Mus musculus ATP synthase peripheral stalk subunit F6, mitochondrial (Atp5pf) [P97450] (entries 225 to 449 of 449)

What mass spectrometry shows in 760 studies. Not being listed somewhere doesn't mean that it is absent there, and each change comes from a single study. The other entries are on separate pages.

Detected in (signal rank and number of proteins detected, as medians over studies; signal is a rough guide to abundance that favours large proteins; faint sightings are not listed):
* extensor digitorum longus muscle	rank 1000 of 3400 (2 studies, 130 to 1900)
* bone marrow-derived macrophages	rank 1100 of 4300 (10 studies, middle half 640 to 1800)
* tail tendon	rank 840 of 2300 (1 study)
* 2-cell embryo	rank 860 of 2200 (1 study)
* skeletal muscle endothelial cells	rank 520 of 810 (1 study)
* cortical projection neurons	rank 700 of 1400 (1 study)
* J774A.1 cells	rank 1100 of 3200 (2 studies, 250 to 1900)
* KP-1 cells	rank 1100 of 3600 (1 study)
* KPK cells	rank 1100 of 3700 (1 study)
* ovary	rank 1600 of 6900 (2 studies, 350 to 2800)
* epididymal white adipose tissue	rank 1400 of 4800 (5 studies, 420 to 2200)
* morula	rank 1300 of 4300 (2 studies, 370 to 2200)
* preMegE bone marrow progenitors	rank 1300 of 4200 (1 study)
* proximal colon	rank 1500 of 5900 (1 study)
* activated B cells	rank 1800 of 7800 (2 studies, 1400 to 2200)
* testis	rank 1500 of 5500 (8 studies, middle half 1100 to 2400)
* cecal submucosal edema	rank 970 of 2100 (1 study)
* pancreatic cancer organoids	rank 1500 of 5100 (1 study)
* urine	rank 960 of 2000 (1 study)
* distal colon	rank 1700 of 6000 (1 study)
* neocortex	rank 1600 of 5100 (1 study)
* cytotoxic T cells	rank 1800 of 6600 (5 studies, 980 to 2400)
* embryo head	rank 1900 of 7400 (1 study)
* Th2 cells	rank 1900 of 7200 (1 study)
* sciatic nerve	rank 1800 of 6700 (4 studies, 280 to 3100)
* back skin	rank 1300 of 3600 (1 study)
* lung tumor	rank 1600 of 5000 (2 studies)
* B16-F10 cells	rank 2000 of 7400 (1 study)
* muscle satellite cells	rank 1200 of 2700 (1 study)
* pulmonary artery smooth muscle cells	rank 1100 of 2200 (1 study)
* gastruloids	rank 1800 of 5000 (1 study)
* AML cells	rank 1900 of 5600 (1 study)
* synovial fluid cells	rank 1400 of 3100 (1 study)
* RIL-175 cells	rank 1100 of 1900 (1 study)
* Th17 cells	rank 1800 of 4600 (2 studies, 1400 to 2200)
* γδT17 cells	rank 2100 of 6100 (1 study)
* forepaw	rank 1600 of 3500 (1 study)
* cortical cultures	rank 1800 of 4200 (1 study)
* brainstem	rank 1600 of 3300 (1 study)
* calvarial osteoblasts	rank 2000 of 4800 (1 study)
* adipose tissue	rank 2300 of 6500 (1 study)
* 8-cell embryo	rank 1800 of 3900 (2 studies, 890 to 2700)
* E0771 cells	rank 2400 of 6000 (1 study)
* late 2-cell embryo	rank 2200 of 5200 (2 studies, 1700 to 2800)
* macrophages	rank 2300 of 5500 (2 studies, 1300 to 3300)
* bone marrow inflammatory monocytes	rank 2500 of 6700 (1 study)
* mammary xenograft tumor (Homo sapiens with Mus musculus)	rank 2800 of 8100 (1 study)
* 4-cell embryo	rank 1900 of 3600 (2 studies, 1100 to 2700)
* neuroblastoma tumor	rank 2900 of 8200 (2 studies, 480 to 5300)
* spinal cord macrophages	rank 3000 of 8400 (1 study)
* saliva	rank 1700 of 2700 (1 study)
* bone marrow monocytes	rank 2100 of 4100 (1 study)
* cortical cultures (Mus musculus with Human alphaherpesvirus 1)	rank 2300 of 4100 (1 study)
* gastric epithelial cells	rank 2500 of 4400 (1 study)
* LM3 cells	rank 2900 of 5800 (1 study)
* pre-B cells	rank 2100 of 3100 (1 study)
* cortical neurons (Mus musculus with West Nile virus)	rank 2700 of 4800 (1 study)
* spleen B cells	rank 3000 of 5900 (2 studies, 1800 to 4200)
* visceral adipose tissue	rank 3200 of 6300 (2 studies, 2100 to 4300)
* paw skin	rank 3400 of 6900 (2 studies, 3100 to 3800)
* MEF cells	rank 3100 of 5100 (1 study)
* late 1-cell embryo	rank 3300 of 5200 (2 studies, 3300 to 3400)
* IMG microglial cells	rank 4200 of 7700 (2 studies, 4100 to 4200)
* podocytes	rank 4100 of 7400 (1 study)
* subcutaneous adipose tissue	rank 4500 of 8700 (1 study)
* immortalized macrophages	rank 3400 of 4900 (1 study)
* N9 microglia	rank 4300 of 6300 (1 study)

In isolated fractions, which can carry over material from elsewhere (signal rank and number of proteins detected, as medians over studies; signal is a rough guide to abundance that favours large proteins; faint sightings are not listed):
* brain, peptide fraction (molecular weight cut-off filtrate)	rank 17 of 630 (1 study)
* primary hepatocytes, culture medium	rank 48 of 2900 (1 study)
* cortical neuron soma, soma	rank 81 of 5800 (1 study)
* inferior colliculus, synaptosome-enriched P2 fraction	rank 80 of 4700 (1 study)
* skeletal muscle, soluble fraction	rank 80 of 3100 (1 study)
* brain, mitochondrial-derived vesicles	rank 27 of 330 (1 study)
* heart, mitochondria	rank 58 of 890 (15 studies, middle half 42 to 120)
* heart, membranes	rank 130 of 3800 (2 studies, 13 to 250)
* pancreas, peptide fraction (molecular weight cut-off filtrate)	rank 60 of 510 (1 study)
* cortical neuron neurites, neurites	rank 180 of 4500 (1 study)
* cerebellar neurons, axons	rank 92 of 1100 (1 study)
* liver, mitochondria	rank 120 of 1800 (6 studies, 79 to 150)
* sciatic nerve, myelin	rank 88 of 1000 (1 study)
* brain, mitochondria	rank 140 of 2400 (3 studies, 130 to 430)
* skeletal muscle, mitochondria	rank 76 of 680 (2 studies, 72 to 79)
* skeletal muscle, insoluble fraction	rank 130 of 1800 (1 study)
* kidney, mitochondria	rank 110 of 1100 (2 studies, 95 to 120)
* striatum, synaptic membranes	rank 160 of 2400 (1 study)
* skeletal muscle, myofibrillar fraction	rank 110 of 1100 (1 study)
* GT1-7 cells, light organelle pellet	rank 270 of 3500 (1 study)
* brain, membranes	rank 230 of 2300 (2 studies, 100 to 350)
* gonadal white adipocytes, culture medium	rank 410 of 6900 (1 study)
* GT1-7 cells, mitochondria	rank 310 of 3400 (1 study)
* embryonic stem cells, nucleus	rank 450 of 6700 (1 study)
* primary hepatocytes, insoluble fraction	rank 260 of 2200 (1 study)
* liver, membranes	rank 340 of 3500 (1 study)
* small intestinal epithelial cells, membranes	rank 480 of 6400 (1 study)
* hippocampus, synaptosomes	rank 380 of 4000 (4 studies, 51 to 1800)
* cortical neurons, axons	rank 210 of 1100 (1 study)
* kidney tubular epithelial cells, mitochondria	rank 270 of 1400 (1 study)
* stem cells, chromatin	rank 480 of 4300 (1 study)
* brown adipose tissue, mitochondria	rank 240 of 1000 (5 studies, 190 to 300)
* brain, synaptoneurosomes	rank 490 of 4300 (1 study)
* neocortex, polysomes	rank 340 of 2000 (1 study)
* hepatic stellate cells, membranes	rank 490 of 3900 (1 study)
* neocortex, 80S ribosomes	rank 380 of 2200 (1 study)
* RAW264.7 cells, phagosomes	rank 420 of 2800 (1 study)
* bone marrow, membranes	rank 780 of 8500 (1 study)
* splenic dendritic cells, intracellular compartment	rank 340 of 1500 (1 study)
* brain and spinal cord, myelin	rank 590 of 4400 (1 study)
* cerebral cortex, synaptic membranes	rank 320 of 1100 (1 study)
* adipocytes, extracellular vesicles	rank 410 of 1800 (1 study)
* mesothelial cells, membranes	rank 750 of 6000 (1 study)
* synaptosomes	rank 540 of 3000 (1 study)
* iKras PDAC cells, OOPS organic phase	rank 520 of 2600 (1 study)
* brain microvessels, microvascular fragments	rank 980 of 9100 (1 study)
* brain, nucleus	rank 580 of 3100 (1 study)
* kidney, nuclear extract	rank 920 of 7200 (1 study)
* brain, synaptosomes	rank 470 of 1800 (1 study)
* brain, myelin	rank 450 of 1600 (1 study)
* Engelbreth-Holm-Swarm sarcoma, extracellular matrix	rank 460 of 1600 (1 study)
* cerebral cortex, synaptoneurosomes	rank 900 of 5500 (2 studies, 110 to 1700)
* brown adipocytes, mitochondria	rank 700 of 3200 (1 study)
* embryonic stem cells, nuclear extract	rank 910 of 3800 (1 study)
* liver, nuclear extract	rank 1200 of 6500 (1 study)
* gastrocnemius muscle, soluble fraction	rank 1200 of 4300 (1 study)
* spinal cord, insoluble fraction	rank 1100 of 3800 (1 study)
* primary myoblasts, cytoplasm	rank 1100 of 3800 (1 study)

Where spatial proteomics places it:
* mitochondrion	cortical neurons, kidney, liver, tibialis anterior muscle, E14TG2a cells

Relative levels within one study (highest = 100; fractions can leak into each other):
* heart mitochondria 100, liver mitochondria 28, kidney mitochondria 28, brown adipose tissue mitochondria 6
* right ventricle 100, left ventricle 95, left atrium 53, right atrium 47
* heart 100, kidney 63, skeletal muscle 46, liver 42, down to spleen 24
* kidney 100, liver 68, brain 55
* kidney 100, lung 30, spleen 7, thymus 6
* skeletal muscle 100, muscle-tendon junction 45, tendon 20
* BV-2 cells 100, microglia 4, cultured microglia 2
* heart 100, skeletal muscle 35, kidney 28, liver 24, down to spleen 1
* dorsal root ganglion 100, dorsal spinal cord 69, sciatic nerve 19, paw skin 13
* fractions of 4T1 cells: blebbisomes 100, 2800 g pellet 86, motile vesicles 68, large extracellular vesicles 20

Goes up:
* rapamycin vs no rapamycin, both with anti-IgM + anti-CD40 + IL-4 — primary B cells from mouse lymph nodes, activated in culture — 2.5-fold (n=3)
* activated vs naive — primary B cells from mouse lymph nodes — 11-fold (n=3)
* anti-CD40 + IL-4 (40 h) vs naive — B cells purified from lymph nodes of adult C57BL/6 mice — 2.5-fold (n=3)
* anti-IgM (40 h) vs naive — B cells purified from lymph nodes of adult C57BL/6 mice — 3.8-fold (n=3)
* anti-IgM + anti-CD40 (40 h) vs naive — B cells purified from lymph nodes of adult C57BL/6 mice — 6.7-fold (n=3)
* anti-IgM + anti-CD40 + IL-4 (40 h) vs naive — B cells purified from lymph nodes of adult C57BL/6 mice — 3.2-fold (n=3)
* anti-IgM + IL-4 (40 h) vs naive — B cells purified from lymph nodes of adult C57BL/6 mice — 1.7-fold (n=3)
* 4 weeks vs 1 week of age — brain of C57BL/6J mice — 2.2-fold (n=9)
* CYLD-deficient vs wild-type, day 3 of reprogramming — mouse embryonic fibroblasts and early iPSC colonies during reprogramming with Yamanaka factors — 1.8-fold (n=3)
* CYLD-deficient vs wild-type, day 4 of reprogramming — mouse embryonic fibroblasts and early iPSC colonies during reprogramming with Yamanaka factors — 2.4-fold (n=3)
* cycloheximide (12 h) vs untreated (12 h) — cultured early preimplantation embryos of mice — 1.9-fold (n=2)
* wild-type LSD1 rescue vs Lsd1 knockout — mouse CCE embryonic stem cells — 1.5-fold (n=4)
* catalytic-mutant LSD1 (A540E/K662A) rescue vs Lsd1 knockout — mouse CCE embryonic stem cells — 1.5-fold (n=4)
* LPS (6 h) vs untreated — immortalized mouse macrophages (wild type) — 3-fold (n=3)
* LPS (24 h) vs untreated — immortalized mouse macrophages (wild type) — 2.8-fold (n=3)
* LPS (6 h) vs untreated, in MARCKS knockout cells — immortalized mouse macrophages with CRISPR MARCKS knockout — 2.5-fold (n=3)
* LPS (24 h) vs untreated, in MARCKS knockout cells — immortalized mouse macrophages with CRISPR MARCKS knockout — 2.5-fold (n=3)
* differentiated enterocyte-like state (Wnt inhibition with IWP-2) vs crypt-like state (Wnt stimulation with CHIR99021) — mini-gut organoids grown from mouse Lgr5+ intestinal stem cells in Matrigel — 1.6-fold (n=3)
* differentiated (Wnt inhibition, IWP-2) vs crypt-like (Wnt stimulation, CHIR99021) — mini-gut organoids grown in Matrigel from mouse Lgr5+ intestinal stem cells — 1.7-fold (n=3)
* 4 weeks vs 1 week of age — kidney of C57BL/6J mice — 2.5-fold (n=10)
* IgE and IL-4 vs untreated — cultured primary mouse mast cells — 1.6-fold (n=4)
* valinomycin with oleic acid vs valinomycin alone — mouse NIH-3T3 fibroblasts — 2.2-fold (n=3)
* cold (5 °C) vs thermoneutral (30 °C), 3 weeks — subcutaneous white adipose tissue of male C57BL/6J mice — 2.5-fold (n=5)
* exercise training vs sedentary — triceps muscle of mice — 1.7-fold (n=5)

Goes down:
* Lactobacillus reuteri lysate vs untreated, day 8 of differentiation — 3T3-L1 adipocytes differentiated in culture — 1.8-fold (n=4)
* obese vs lean mice, ultracentrifugation-isolated AdEVs — adipocyte-derived extracellular vesicles from epididymal white adipose tissue of male C57BL/6J mice, isolated by ultracentrifugation — 1.6-fold (n=4)
* CD3/CD28 stimulation for 48 h vs not stimulated, Foxk1 knockout — CD8+ T cells from wild-type mice — 4.1-fold (n=4)
* wild-type C. rodentium-attached cells (6 dpi) vs uninfected — EpCAM+ colonic epithelial cells sorted from distal colon of C57BL/6 mice — 1.5-fold (n=3)
* Usp30 knockout vs wild type, IL-2 maintained — in vitro activated cytotoxic T lymphocytes from mouse, maintained in IL-2 — 3.6-fold (n=4)
* Usp30 knockout vs wild type, both restimulated with anti-CD3 for 4.5 h — in vitro activated cytotoxic T lymphocytes from mouse, maintained in IL-2 — 3.8-fold (n=4)
* Usp30 knockout vs wild type, both restimulated with anti-CD3 for 4.5 h plus cycloheximide — in vitro activated cytotoxic T lymphocytes from mouse, maintained in IL-2 — 3.4-fold (n=4)
* 2iL to serum/LIF for 1 day vs 2iL — mouse E14Tg2a embryonic stem cells — 1.5-fold (n=3)
* 2iL to serum/LIF for 3 days vs 2iL — mouse E14Tg2a embryonic stem cells — 2.3-fold (n=3)
* 120 h vs 0 h — mouse embryonic stem cell-derived gastruloids — 1.6-fold (n=3)
* heterozygous Chchd10 mutant knock-in vs wild type — heart tissue of mice — 2-fold (n=4)
* Mterf4 knockout vs control — Percoll-purified mitochondria from hearts of mice — 2.1-fold (n=4)
* Lrpprc knockout vs control — Percoll-purified mitochondria from hearts of mice — 2.1-fold (n=3)
* Lrpprc knockout vs control at 7 weeks of age — Percoll-purified mitochondria from hearts of mice — 2-fold (n=4)
* Rbm20-R636Q homozygous (DCM) vs wild type, both given PBS — hearts of mice — 1.3-fold (n=4)
* Taz knockout vs wild type, both on regular chow — heart of mice fed regular chow or nicotinamide riboside chow — 3-fold (n=6)
* Pam3CSK4 (100 ng/mL, 6 h) vs untreated — immortalized bone-marrow-derived macrophages from mice — 1.7-fold (n=3)
* Pam3CSK4 priming then transfected lipid IVa vs untreated — immortalized bone-marrow-derived macrophages from mice — 2.4-fold (n=3)
* unilateral ureteral obstruction vs sham operation — kidney of adult mice — 2.5-fold (n=5)
* ischemia-reperfusion injury vs sham, both on methionine-deprived diet — kidney of male mice — 3.4-fold (n=3)
* postnatal day 30 vs postnatal day 1, wild type — whole lenses of postnatal day 30 C57BL/6J mice vs whole lenses of postnatal day 1 C57BL/6J mice — 1.8-fold (n=3)
* Apc/Smad4 intestinal cancer cachexia vs wild-type littermates, males — liver of C57BL/6N-background mice — 1.4-fold (n=2)
* SEKI melanoma xenograft cachexia vs tumour-free controls, females — liver of BALB/c nude mice — 1.4-fold (n=2)
* Fbxl4 knockout vs wild type — liver of 1-year-old mice — 1.5-fold (n=3)
* old (19-21 months) vs young adult (3-4 months) — liver of mice — 1.6-fold (n=5)
* hepatocyte-specific Atg7 knockout vs control — cytoplasmic fraction of livers from 3-month-old C57BL/6 mice — 5.3-fold
* valinomycin vs vehicle — mouse NIH-3T3 fibroblasts — 4-fold (n=3)
* cerulein-induced acute pancreatitis vs sham — pancreas of mice — 1.8-fold (n=6)
* IFN-γ activation vs resting — phagosomes isolated from RAW264.7 mouse macrophages — 2-fold (n=3)
* rd10 retinal degeneration vs wild type, both dark-reared — retina of dark-reared C57BL/6J mice at about postnatal day 37 — 1.6-fold (n=4)
* Pkp2 conditional knockout vs control — right ventricle of mice — 1.8-fold (n=5)
* homozygous R349P desmin knock-in vs wild type, type I fibers — laser-microdissected type I fibers of soleus and tibialis anterior muscle from mice — 1.8-fold (n=3)
* R6/2 vs non-carrier, both with astrocyte-targeted ZFP — striatum of mice — 2-fold (n=3)

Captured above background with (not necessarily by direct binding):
* Twinkle-APEX2 vs empty vector — APEX2 proximity-labelling streptavidin pull-downs from mouse C2C12 myoblasts — quantified only in Twinkle-APEX2 (n=3)
* Twinkle-K320E-APEX2 vs empty vector — APEX2 proximity-labelling streptavidin pull-downs from mouse C2C12 myoblasts — quantified only in K320E-APEX2 (n=3)
* GFP-liprin-α1 pull-down vs GFP alone, basal glucose — anti-GFP pull-downs from mouse MIN6 cells expressing GFP-liprin-α1 vs anti-GFP pull-downs from mouse MIN6 cells expressing GFP — quantified only in Liprin basal (n=3)
* SSBP1 antibody vs PABPC1 antibody — antibody-guided proximity-labeling pull-downs from mouse RAW264.7 macrophage cells — 3.3-fold (n=3)
* 5' triphosphate ssRNA vs 5' hydroxyl ssRNA — nucleic acid affinity pull-downs from lysates of mouse RAW 264.7 macrophages — 25-fold (n=4)

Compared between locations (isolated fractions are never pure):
* MoVes vs large EVs — extracellular vesicles from mouse 4T1 breast cancer cells — 3-fold higher (n=3)
* CD11b-high vs CD11b-low precursors, both from control mice — Mus musculus bone marrow monocytes — 1.6-fold higher (n=4)
* MDVs vs parental mitochondria, PINK1 wild-type — Mus musculus brain — 4.8-fold higher (n=3)
* MDVs vs parental mitochondria, PINK1 knockout — Mus musculus brain — 2.6-fold higher (n=3)
* FnBPA5-positive vs FnBPA5-negative regions — Salmonella-infected cecal mucosa of adult C57BL/6 mice, laser-capture microdissected, day 3 after infection — 2.5-fold lower (n=4)
* cerebellum vs hippocampus, males — Mus musculus synaptic membranes — 2-fold higher (n=4)
* heart vs brown adipose tissue — Mus musculus mitochondria — 19-fold higher (n=5)
* heart vs skeletal muscle — Mus musculus — 2.1-fold higher (n=4)
* crypt region (Paneth cell-enriched) vs smooth muscle — laser-capture microdissected regions of mouse small intestine — 1.8-fold lower (n=3)
* kidney vs brain — Mus musculus — 1.8-fold higher (n=2)
* kidney vs brain — Mus musculus — 1.6-fold higher (n=2)
* kidney vs liver, ZT7 — Mus musculus nuclear extract — 3.2-fold higher (n=3)
* left atrium vs left ventricle — heart tissue of mice — 1.8-fold lower (n=3)
* Lgr5-high cells vs Lgr5-low cells — Mus musculus — 1.5-fold higher (n=12)
* liver vs heart — Mus musculus mitochondria — 3.6-fold lower (n=5)
* liver vs kidney — Mus musculus — 1.6-fold lower (n=4)
* liver vs brain — Mus musculus — 1.4-fold higher (n=2)
* lung vs kidney — Mus musculus — 3.8-fold lower (n=3)
* lung vs liver, ZT7 — Mus musculus nuclear extract — 2-fold higher (n=3)
* pDC vs cDC1 — Mus musculus — 2.7-fold lower (n=4)
* pDC vs cDC2 — Mus musculus — 5.7-fold higher (n=4)
* podocytes vs endothelial cells — Mus musculus — 4.6-fold lower (n=5)
* right atrium vs right ventricle — heart tissue of mice — 2.1-fold lower (n=3)
* type IIx vs type IIb fibers — myosin-heavy-chain-immunolabeled, laser-microdissected skeletal muscle fibers from soleus and tibialis anterior of wild-type mice — 1.7-fold higher (n=13)
* epithelial cell-enriched fraction vs whole jejunum tissue — Mus musculus — 1.7-fold higher (n=9)
* tendon vs central muscle — soleus muscle of mice, dissected into parts — 4.4-fold lower (n=4)
* tendon vs muscle-tendon junction — soleus muscle of mice, dissected into parts — 2.7-fold lower (n=4)